**Rattus norvegicus Fto (Alpha-ketoglutarate-dependent dioxygenase FTO)**

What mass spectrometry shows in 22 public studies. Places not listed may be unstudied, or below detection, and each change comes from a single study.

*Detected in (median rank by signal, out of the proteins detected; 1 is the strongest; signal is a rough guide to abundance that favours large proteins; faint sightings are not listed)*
* INS-1 832/13 cells  no. 1100 of 3200 (1 study)
* INS-1E cells  no. 2200 of 10000 (1 study)
* primitive heart tube  no. 1900 of 7100 (1 study)
* heart primordium  no. 1900 of 7200 (1 study)
* PC12 cells  no. 1400 of 3600 (3 studies, 920 to 1800)
* neurointermediate lobe of pituitary  no. 2200 of 7400 (2 studies, 2100 to 2300)
* INS-1 cells  no. 1900 of 5000 (1 study)
* cultured neuronal cells  no. 2100 of 6300 (1 study)
* astrocytes  no. 1800 of 3700 (1 study)
* cortical neurons  no. 2300 of 4700 (1 study)
* cardiomyocytes  no. 2800 of 5500 (1 study)
* thymus  no. 2400 of 3800 (1 study)
* NR8383 cells  no. 3500 of 6000 (1 study)
* frontal cortex  no. 3500 of 5800 (2 studies, 3300 to 3700)
* hippocampus  no. 4300 of 8500 (2 studies, 4000 to 4700)
* bone marrow mesenchymal stromal cells  no. 4900 of 7300 (1 study)

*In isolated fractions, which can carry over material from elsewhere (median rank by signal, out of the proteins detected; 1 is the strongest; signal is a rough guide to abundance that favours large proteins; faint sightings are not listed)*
* cultured neuronal cells, culture medium  no. 660 of 2900 (1 study)
* INS-1E cells, cytoplasm  no. 1700 of 6800 (1 study)
* INS-1E cells, nucleus  no. 2100 of 9300 (1 study)

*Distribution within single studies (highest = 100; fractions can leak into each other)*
* fractions of INS-1E cells: cytoplasm 100, nucleus 74, whole 73, membranes 38

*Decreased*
* angiotumoroids of primary rat breast tumor cells co-cultured with adipose-derived microvascular fragments in low-attachment culture vs spheroids of rat adipose-derived microvascular fragments grown in low-attachment culture | angiotumoroid (tumor cells plus microvascular fragments) vs microvascular fragment spheroid | 1.8-fold (n=4)
* rat INS-1E insulinoma cells | thapsigargin 200 nM (24 h) vs untreated | 1.3-fold (n=2)

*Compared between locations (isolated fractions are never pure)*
* Rattus norvegicus INS-1E cells | membrane fraction vs total lysate | 2.3-fold lower (n=3)